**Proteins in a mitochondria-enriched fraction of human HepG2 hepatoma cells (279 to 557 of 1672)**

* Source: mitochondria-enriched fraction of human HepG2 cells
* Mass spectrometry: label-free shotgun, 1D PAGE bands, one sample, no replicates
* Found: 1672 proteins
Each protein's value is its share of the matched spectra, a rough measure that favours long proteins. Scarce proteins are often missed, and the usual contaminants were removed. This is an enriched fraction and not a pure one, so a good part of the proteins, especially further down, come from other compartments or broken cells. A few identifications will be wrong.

| rank | gene | protein id | amount (%) | annotated in |
| --- | --- | --- | --- | --- |
| 279 | DDRGK1 | Q96HY6 | 0.081 | endoplasmic reticulum |
| 280 | ACADSB | P45954 | 0.081 | mitochondrion |
| 281 | PPIA | P62937 | 0.081 | cytoplasm and secreted |
| 282 | EIF5B | O60841 | 0.081 | cytoplasm |
| 283 | PLD1 | Q13393 | 0.081 | cytoplasm and perinuclear region |
| 284 | ATP13A3 | Q9H7F0 | 0.081 | recycling endosome membrane and early endosome membrane |
| 285 | PTCD3 | Q96EY7 | 0.078 | mitochondrion |
| 286 | SLC25A11 | Q02978 | 0.078 | mitochondrion |
| 287 | AFG3L2 | Q9Y4W6 | 0.078 | mitochondrion |
| 288 | HSP90AB1 | P08238 | 0.078 | cytoplasm and melanosome |
| 289 | MCCC1 | Q96RQ3 | 0.078 | mitochondrion |
| 290 | TRIP11 | Q15643 | 0.078 | Golgi and cytoplasm |
| 291 | PRDX3 | P30048 | 0.078 | mitochondrion and cytoplasm |
| 292 | ENPP1 | P22413 | 0.078 | cell membrane and basolateral cell membrane |
| 293 | PIGS | Q96S52 | 0.078 | endoplasmic reticulum |
| 294 | SHMT2 | P34897 | 0.078 | mitochondrion and cytoplasm |
| 295 | TPP1 | O14773 | 0.078 | lysosome and melanosome |
| 296 | DLD | P09622 | 0.078 | mitochondrion and nucleus |
| 297 | PLOD1 | Q02809 | 0.078 | rough endoplasmic reticulum membrane |
| 298 | CNP | P09543 | 0.078 | membrane and melanosome |
| 299 | PRDX4 | Q13162 | 0.078 | cytoplasm and endoplasmic reticulum |
| 300 | HACD3 | Q9P035 | 0.078 | endoplasmic reticulum |
| 301 | FNDC3B | Q53EP0 | 0.078 | membrane |
| 302 | NDUFA9 | Q16795 | 0.078 | mitochondrion |
| 303 | CLASP1 | Q7Z460 | 0.078 | cytoplasm and cytoskeleton |
| 304 | CAPRIN1 | Q14444 | 0.078 | cytoplasm and cytoplasmic ribonucleoprotein granule |
| 305 | PDHA1 | P08559 | 0.078 | mitochondrion |
| 306 | MTOR | P42345 | 0.078 | lysosome and endoplasmic reticulum |
| 307 | NSDHL | Q15738 | 0.078 | endoplasmic reticulum and lipid droplet |
| 308 | VPS35 | Q96QK1 | 0.078 | cytoplasm and membrane |
| 309 | CYB5R3 | P00387 | 0.078 | endoplasmic reticulum and mitochondrion |
| 310 | HIBADH | P31937 | 0.075 | mitochondrion |
| 311 | APMAP | Q9HDC9 | 0.075 | membrane |
| 312 | PON2 | Q15165 | 0.075 | membrane |
| 313 | NSF | P46459 | 0.075 | cytoplasm |
| 314 | ARL8A/ARL8B | Q96BM9 | 0.075 | late endosome membrane and lysosome |
| 315 | KPNB1 | Q14974 | 0.075 | cytoplasm and nucleus |
| 316 | ECH1 | Q13011 | 0.075 | mitochondrion and peroxisome |
| 317 | SYNCRIP | O60506 | 0.075 | cytoplasm and microsome |
| 318 | SLC12A7 | Q9Y666 | 0.075 | cell membrane |
| 319 | RHOT2 | Q8IXI1 | 0.075 | mitochondrion |
| 320 | EIF4G1 | Q04637 | 0.075 | cytoplasm and nucleus |
| 321 | RPL31 | P62899 | 0.075 | cytoplasm |
| 322 | SLC12A9 | Q9BXP2 | 0.075 | cell membrane and lysosome |
| 323 | ATP5F1D | P30049 | 0.075 | mitochondrion |
| 324 | IL1RAP | Q9NPH3 | 0.075 | cell membrane and secreted |
| 325 | AGT | P01019 | 0.075 | secreted |
| 326 | FKBP15 | Q5T1M5 | 0.075 | cytoplasm and cell projection |
| 327 | STT3A | P46977 | 0.075 | endoplasmic reticulum |
| 328 | ACTN4 | O43707 | 0.072 | nucleus and cytoplasm |
| 329 | RPS17 | P08708 | 0.072 | cytoplasm and nucleus |
| 330 | PCYOX1 | Q9UHG3 | 0.072 | lysosome |
| 331 | CCT7 | Q99832 | 0.072 | cytoplasm |
| 332 | ERP29 | P30040 | 0.072 | endoplasmic reticulum and melanosome |
| 333 | GNPAT | O15228 | 0.072 | peroxisome |
| 334 | LAMB2 | P55268 | 0.072 | secreted and extracellular space |
| 335 | NOA1 | Q8NC60 | 0.072 | mitochondrion |
| 336 | EIF5A | P63241 | 0.072 | cytoplasm and nucleus |
| 337 | CYC1 | P08574 | 0.072 | mitochondrion |
| 338 | SEPTIN2 | Q15019 | 0.072 | cytoplasm and cytoskeleton |
| 339 | EPRS1 | P07814 | 0.072 | cytoplasm and cytosol |
| 340 | TXNDC5 | Q8NBS9 | 0.072 | endoplasmic reticulum |
| 341 | SDCBP | O00560 | 0.072 | cell junction and focal adhesion |
| 342 | RPS2 | P15880 | 0.072 | cytoplasm and nucleus |
| 343 | DDX1 | Q92499 | 0.072 | nucleus and cytoplasm |
| 344 | ITGB5 | P18084 | 0.072 | cell membrane |
| 345 | HERC2 | O95714 | 0.069 | cytoplasm and cytoskeleton |
| 346 | EPB41L2 | O43491 | 0.069 | cytoplasm and cytoskeleton |
| 347 | DHX9 | Q08211 | 0.069 | nucleus and nucleoplasm |
| 348 | INF2 | Q27J81 | 0.069 | cytoplasm and perinuclear region |
| 349 | UBB/UBC/RPS27A/… | P0CG47 | 0.069 | cytoplasm and nucleus |
| 350 | CD276 | Q5ZPR3 | 0.069 | membrane |
| 351 | DNAJC5 | Q9H3Z4 | 0.069 | cytoplasm and cytosol |
| 352 | BCKDHB | P21953 | 0.069 | mitochondrion |
| 353 | GFM2 | Q969S9 | 0.069 | mitochondrion |
| 354 | UBA1 | P22314 | 0.069 | cytoplasm and mitochondrion |
| 355 | RAB7A | P51149 | 0.069 | cytoplasmic vesicle and phagosome membrane |
| 356 | SRP68 | Q9UHB9 | 0.069 | cytoplasm and nucleus |
| 357 | TM9SF4 | Q92544 | 0.069 | membrane and Golgi |
| 358 | CDH2 | P19022 | 0.069 | cell membrane and sarcolemma |
| 359 | PTRH2 | Q9Y3E5 | 0.069 | mitochondrion |
| 360 | RPL3 | P39023 | 0.069 | nucleus and nucleolus |
| 361 | ASCC3 | Q8N3C0 | 0.069 | nucleus and cytoplasm |
| 362 | SLC1A4 | P43007 | 0.069 | membrane and melanosome |
| 363 | ACOT9 | Q9Y305 | 0.066 | mitochondrion |
| 364 | RTN4 | Q9NQC3 | 0.066 | endoplasmic reticulum and cell membrane |
| 365 | MARS1 | P56192 | 0.066 | cytoplasm and cytosol |
| 366 | PRDX2 | P32119 | 0.066 | cytoplasm |
| 367 | CAND1 | Q86VP6 | 0.066 | cytoplasm and nucleus |
| 368 | MAN2A1 | Q16706 | 0.066 | Golgi |
| 369 | IARS1 | P41252 | 0.066 | cytoplasm and cytosol |
| 370 | BLMH | Q13867 | 0.066 | cytoplasm and cytoplasmic granule |
| 371 | YWHAE | P62258 | 0.066 | nucleus and cytoplasm |
| 372 | EHHADH | Q08426 | 0.066 | peroxisome |
| 373 | WFS1 | O76024 | 0.066 | endoplasmic reticulum and cytoplasmic vesicle |
| 374 | SEPTIN9 | Q9UHD8 | 0.066 | cytoplasm and cytoskeleton |
| 375 | SLC25A1 | P53007 | 0.066 | mitochondrion |
| 376 | RAB10 | P61026 | 0.063 | cytoplasmic vesicle membrane and Golgi |
| 377 | GART | P22102 | 0.063 |  |
| 378 | ITGA2 | P17301 | 0.063 | membrane |
| 379 | CORO7 | P57737 | 0.063 | Golgi and cytoplasmic vesicle |
| 380 | YARS2 | Q9Y2Z4 | 0.063 | mitochondrion |
| 381 | PBXIP1 | Q96AQ6 | 0.063 | cytoplasm and cytoskeleton |
| 382 | OCIAD1 | Q9NX40 | 0.063 | endosome |
| 383 | CNNM3 | Q8NE01 | 0.063 | cell membrane |
| 384 | RPL4 | P36578 | 0.063 | cytoplasm |
| 385 | FKBP10 | Q96AY3 | 0.063 | endoplasmic reticulum |
| 386 | EZR | P15311 | 0.063 | apical cell membrane and cell projection |
| 387 | ACAA1 | P09110 | 0.063 | peroxisome |
| 388 | NDUFS2 | O75306 | 0.063 | mitochondrion |
| 389 | LDHA | P00338 | 0.06 | cytoplasm |
| 390 | PLOD2 | O00469 | 0.06 | rough endoplasmic reticulum membrane |
| 391 | ALDH1B1 | P30837 | 0.06 | mitochondrion |
| 392 | AP2A2 | O94973 | 0.06 | cell membrane and membrane |
| 393 | CPT2 | P23786 | 0.06 | mitochondrion |
| 394 | EDEM3 | Q9BZQ6 | 0.06 | endoplasmic reticulum |
| 395 | ATP6V0D1 | P61421 | 0.06 | membrane and lysosome |
| 396 | PI4KA | P42356 | 0.06 | cytoplasm and cell membrane |
| 397 | MTDH | Q86UE4 | 0.06 | endoplasmic reticulum and nucleus |
| 398 | RAB3GAP2 | Q9H2M9 | 0.06 | cytoplasm and endoplasmic reticulum |
| 399 | ATP2B4 | P23634 | 0.06 | cell membrane and cell projection |
| 400 | AP1B1 | Q10567 | 0.06 | Golgi and cytoplasmic vesicle |
| 401 | HNRNPH1 | P31943 | 0.06 | nucleus and nucleoplasm |
| 402 | AP3B1 | O00203 | 0.06 | cytoplasmic vesicle and clathrin-coated vesicle membrane |
| 403 | ABCB1 | P08183 | 0.06 | cell membrane and apical cell membrane |
| 404 | DPP3 | Q9NY33 | 0.06 | cytoplasm and cytosol |
| 405 | ATP2B2 | Q01814 | 0.057 | cell membrane and synapse |
| 406 | BCKDHA | P12694 | 0.057 | mitochondrion |
| 407 | ALDOA | P04075 | 0.057 | cytoplasm and myofibril |
| 408 | POLRMT | O00411 | 0.057 | mitochondrion |
| 409 | GNB1 | P62873 | 0.057 |  |
| 410 | ABCC2 | Q92887 | 0.057 | apical cell membrane |
| 411 | CAPN1 | P07384 | 0.057 | cytoplasm and cell membrane |
| 412 | ACTR3 | P61158 | 0.057 | cytoplasm and cytoskeleton |
| 413 | BCAM | P50895 | 0.057 | cell membrane |
| 414 | WASHC2A/WASHC2C | Q641Q2 | 0.057 | early endosome membrane and cell membrane |
| 415 | ATP6V0A1 | Q93050 | 0.057 | cytoplasmic vesicle and clathrin-coated vesicle membrane |
| 416 | TIMM44 | O43615 | 0.057 | mitochondrion |
| 417 | SLC25A10 | Q9UBX3 | 0.057 | mitochondrion |
| 418 | SLC27A2 | O14975 | 0.057 | endoplasmic reticulum and peroxisome |
| 419 | CCT6A | P40227 | 0.057 | cytoplasm |
| 420 | RMDN3 | Q96TC7 | 0.057 | mitochondrion and cytoplasm |
| 421 | SOD2 | P04179 | 0.057 | mitochondrion |
| 422 | SARDH | Q9UL12 | 0.057 | mitochondrion |
| 423 | MTX2 | O75431 | 0.057 | mitochondrion |
| 424 | CPT1A | P50416 | 0.057 | mitochondrion |
| 425 | GNAI1 | P63096 | 0.054 | nucleus and cytoplasm |
| 426 | EIF4G2 | P78344 | 0.054 |  |
| 427 | MCAM | P43121 | 0.054 | membrane |
| 428 | ITGA6 | P23229 | 0.054 | cell membrane |
| 429 | SCCPDH | Q8NBX0 | 0.054 |  |
| 430 | ACOX3 | O15254 | 0.054 | peroxisome |
| 431 | PPP1CA | P62136 | 0.054 | cytoplasm and nucleus |
| 432 | PLXNA1 | Q9UIW2 | 0.054 | cell membrane |
| 433 | RPL5 | P46777 | 0.054 | cytoplasm and nucleus |
| 434 | GLB1 | P16278 | 0.054 | lysosome and cytoplasm |
| 435 | CEMIP2 | Q9UHN6 | 0.054 | cell membrane |
| 436 | PICALM | Q13492 | 0.054 | cell membrane and membrane |
| 437 | MRPS9 | P82933 | 0.054 | mitochondrion |
| 438 | CAD | P27708 | 0.054 | cytoplasm and nucleus |
| 439 | HNRNPA1 | P09651 | 0.054 | nucleus and cytoplasm |
| 440 | GNAI3 | P08754 | 0.054 | cytoplasm and cell membrane |
| 441 | KRT87P | A6NCN2 | 0.054 |  |
| 442 | MTHFD1 | P11586 | 0.054 | cytoplasm |
| 443 | NDUFV1 | P49821 | 0.054 | mitochondrion |
| 444 | GNA11 | P29992 | 0.054 | cell membrane and cytoplasm |
| 445 | SLC25A22 | Q9H936 | 0.054 | mitochondrion |
| 446 | AARS1 | P49588 | 0.051 | cytoplasm and nucleus |
| 447 | NLRX1 | Q86UT6 | 0.051 | mitochondrion |
| 448 | HMGCL | P35914 | 0.051 | mitochondrion and peroxisome |
| 449 | RAB5C | P51148 | 0.051 | cell membrane and early endosome membrane |
| 450 | PECR | Q9BY49 | 0.051 | peroxisome |
| 451 | AK3 | Q9UIJ7 | 0.051 | mitochondrion |
| 452 | SEPTIN7 | Q16181 | 0.051 | cytoplasm and chromosome |
| 453 | SRPRB | Q9Y5M8 | 0.051 | endoplasmic reticulum |
| 454 | AIMP2 | Q13155 | 0.051 | cytoplasm and cytosol |
| 455 | MRPS27 | Q92552 | 0.051 | cytoplasm and mitochondrion |
| 456 | UBAP2L | Q14157 | 0.051 | nucleus and chromosome |
| 457 | ERLIN2 | O94905 | 0.051 | endoplasmic reticulum |
| 458 | LARP4 | Q71RC2 | 0.051 | cytoplasm and stress granule |
| 459 | MIA2 | Q96PC5 | 0.051 | endoplasmic reticulum |
| 460 | TARS1 | P26639 | 0.051 | cytoplasm |
| 461 | RALA | P11233 | 0.051 | cell membrane and cleavage furrow |
| 462 | GALNT2 | Q10471 | 0.051 | Golgi and secreted |
| 463 | PLXNB1 | O43157 | 0.051 | cell membrane and secreted |
| 464 | CCT2 | P78371 | 0.051 | cytoplasm |
| 465 | MARS2 | Q96GW9 | 0.051 | mitochondrion |
| 466 | OS9 | Q13438 | 0.051 | endoplasmic reticulum |
| 467 | SEC61A1 | P61619 | 0.051 | endoplasmic reticulum |
| 468 | DAP3 | P51398 | 0.051 | mitochondrion |
| 469 | PRRC2C | Q9Y520 | 0.051 | cytoplasm and stress granule |
| 470 | ABCF1 | Q8NE71 | 0.051 | cytoplasm and nucleus |
| 471 | RAB3GAP1 | Q15042 | 0.051 | cytoplasm and endoplasmic reticulum |
| 472 | CLN3 | Q13286 | 0.051 | lysosome and late endosome |
| 473 | CCT4 | P50991 | 0.051 | cytoplasm and melanosome |
| 474 | DNAJA3 | Q96EY1 | 0.051 | mitochondrion and cytoplasm |
| 475 | VIL1 | P09327 | 0.048 | cytoplasm and cytoskeleton |
| 476 | C2CD5 | Q86YS7 | 0.048 | cytoplasmic vesicle membrane and cytoplasm |
| 477 | LRSAM1 | Q6UWE0 | 0.048 | cytoplasm |
| 478 | COX5A | P20674 | 0.048 | mitochondrion |
| 479 | SLC25A3 | Q00325 | 0.048 | mitochondrion |
| 480 | ITGB4 | P16144 | 0.048 | cell membrane and cell junction |
| 481 | HTRA2 | O43464 | 0.048 | mitochondrion and endoplasmic reticulum |
| 482 | KRT18 | P05783 | 0.048 | nucleus and cytoplasm |
| 483 | AASS | Q9UDR5 | 0.048 | mitochondrion |
| 484 | PRPF8 | Q6P2Q9 | 0.048 | nucleus |
| 485 | MRPL10 | Q7Z7H8 | 0.048 | mitochondrion |
| 486 | GOT2 | P00505 | 0.048 | mitochondrion and cell membrane |
| 487 | SERBP1 | Q8NC51 | 0.048 | cytoplasm and nucleus |
| 488 | GPR143 | P51810 | 0.048 | melanosome membrane and lysosome |
| 489 | AFDN | P55196 | 0.048 | cell junction and adherens junction |
| 490 | KIDINS220 | Q9ULH0 | 0.048 | membrane and late endosome |
| 491 | LNPEP | Q9UIQ6 | 0.048 | cell membrane and secreted |
| 492 | ARHGEF2 | Q92974 | 0.048 | cytoplasm and cytoskeleton |
| 493 | WASHC5 | Q12768 | 0.048 | cytoplasm and cytosol |
| 494 | CLU | P10909 | 0.048 | secreted and cytoplasm |
| 495 | ATP5PD | O75947 | 0.048 | mitochondrion |
| 496 | SNRNP200 | O75643 | 0.048 | nucleus |
| 497 | SFPQ | P23246 | 0.048 | nucleus and cytoplasm |
| 498 | PLOD3 | O60568 | 0.048 | rough endoplasmic reticulum and endoplasmic reticulum |
| 499 | HSD17B11 | Q8NBQ5 | 0.048 | endoplasmic reticulum and lipid droplet |
| 500 | SLC44A1 | Q8WWI5 | 0.048 | cell membrane and mitochondrion |
| 501 | SQLE | Q14534 | 0.048 | microsome membrane and endoplasmic reticulum |
| 502 | SQOR | Q9Y6N5 | 0.048 | mitochondrion |
| 503 | WASHC4 | Q2M389 | 0.048 | early endosome |
| 504 | CXADR | P78310 | 0.045 | cell membrane and basolateral cell membrane |
| 505 | ADGRL2 | O95490 | 0.045 | postsynaptic cell membrane |
| 506 | UGGT2 | Q9NYU1 | 0.045 | endoplasmic reticulum |
| 507 | ILVBL | A1L0T0 | 0.045 | endoplasmic reticulum |
| 508 | GUF1 | Q8N442 | 0.045 | mitochondrion |
| 509 | FASTKD5 | Q7L8L6 | 0.045 | mitochondrion |
| 510 | ABHD10 | Q9NUJ1 | 0.045 | mitochondrion |
| 511 | NAPA | P54920 | 0.045 | cell membrane |
| 512 | FREM2 | Q5SZK8 | 0.045 | cell membrane |
| 513 | CYB5R1 | Q9UHQ9 | 0.045 | membrane |
| 514 | RPLP2 | P05387 | 0.045 |  |
| 515 | SRP72 | O76094 | 0.045 | cytoplasm and endoplasmic reticulum |
| 516 | PTGES2 | Q9H7Z7 | 0.045 | Golgi and cytoplasm |
| 517 | IGF2BP2 | Q9Y6M1 | 0.045 | nucleus and cytoplasm |
| 518 | ABCB6 | Q9NP58 | 0.045 | cell membrane and mitochondrion |
| 519 | ARCN1 | P48444 | 0.045 | cytoplasm and Golgi |
| 520 | GOLGA2 | Q08379 | 0.045 | Golgi and endoplasmic reticulum |
| 521 | RPS3A | P61247 | 0.045 | cytoplasm and nucleus |
| 522 | NPEPPS | P55786 | 0.045 | cytoplasm and cytosol |
| 523 | FARP1 | Q9Y4F1 | 0.045 | cell membrane and synapse |
| 524 | ANXA6 | P08133 | 0.045 | cytoplasm and melanosome |
| 525 | ARMC10 | Q8N2F6 | 0.045 | endoplasmic reticulum and mitochondrion |
| 526 | NDUFA10 | O95299 | 0.045 | mitochondrion |
| 527 | MRPL28 | Q13084 | 0.045 | mitochondrion |
| 528 | ERO1A | Q96HE7 | 0.045 | endoplasmic reticulum and Golgi |
| 529 | VARS1 | P26640 | 0.045 |  |
| 530 | CDH1 | P12830 | 0.042 | cell junction and adherens junction |
| 531 | PPT1 | P50897 | 0.042 | lysosome and secreted |
| 532 | ATIC | P31939 | 0.042 | cytoplasm and cytosol |
| 533 | UBR4 | Q5T4S7 | 0.042 | cytoplasm and cytoskeleton |
| 534 | FRRS1 | Q6ZNA5 | 0.042 | membrane |
| 535 | OSBPL8 | Q9BZF1 | 0.042 | endoplasmic reticulum and nucleus |
| 536 | CENPF | P49454 | 0.042 | cytoplasm and perinuclear region |
| 537 | BCL2L13 | Q9BXK5 | 0.042 | mitochondrion and nucleus |
| 538 | PMPCA | Q10713 | 0.042 | mitochondrion |
| 539 | NPM1 | P06748 | 0.042 | nucleus and nucleolus |
| 540 | RETSAT | Q6NUM9 | 0.042 | endoplasmic reticulum |
| 541 | STAU1 | O95793 | 0.042 | cytoplasm and rough endoplasmic reticulum |
| 542 | ISOC2 | Q96AB3 | 0.042 | cytoplasm and nucleus |
| 543 | FLAD1 | Q8NFF5 | 0.042 | mitochondrion and cytoplasm |
| 544 | ACAD10 | Q6JQN1 | 0.042 |  |
| 545 | MTARC1 | Q5VT66 | 0.042 | mitochondrion and membrane |
| 546 | PTK7 | Q13308 | 0.042 | membrane and cell junction |
| 547 | GPC6 | Q9Y625 | 0.042 | cell membrane and secreted |
| 548 | UBXN4 | Q92575 | 0.042 | endoplasmic reticulum and nucleus |
| 549 | VIM | P08670 | 0.042 | cytoplasm and cytoskeleton |
| 550 | DLST | P36957 | 0.042 | mitochondrion and nucleus |
| 551 | ERP44 | Q9BS26 | 0.042 | endoplasmic reticulum |
| 552 | DBN1 | Q16643 | 0.042 | cytoplasm and cell projection |
| 553 | MCM3 | P25205 | 0.042 | nucleus and chromosome |
| 554 | ATG9A | Q7Z3C6 | 0.042 | preautophagosomal structure membrane and cytoplasmic vesicle |
| 555 | YME1L1 | Q96TA2 | 0.042 | mitochondrion |
| 556 | AGK | Q53H12 | 0.042 | mitochondrion |
| 557 | L2HGDH | Q9H9P8 | 0.042 | mitochondrion |